**Bos taurus SART3, Spliceosome associated factor 3, U4/U6 recycling protein [A0ABI0NTJ2]**

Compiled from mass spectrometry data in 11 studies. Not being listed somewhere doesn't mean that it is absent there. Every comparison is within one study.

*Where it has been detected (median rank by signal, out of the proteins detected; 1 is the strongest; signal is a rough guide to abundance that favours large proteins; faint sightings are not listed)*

anterior pituitary — rank 180 of 3800 (1 study)
kidney — rank 1200 of 5200 (1 study)
arcuate nucleus — rank 1300 of 4300 (1 study)
submandibular gland — rank 1200 of 3100 (1 study)
peripheral blood lymphocytes — rank 980 of 1900 (1 study)
endometrial epithelial cells — rank 990 of 1700 (1 study)
testis — rank 1600 of 4400 (1 study)
rumen epithelium — rank 1400 of 3000 (1 study)
blastocyst — rank 1200 of 2200 (2 studies, 1000 to 1400)
cumulus cells — rank 1400 of 2100 (1 study)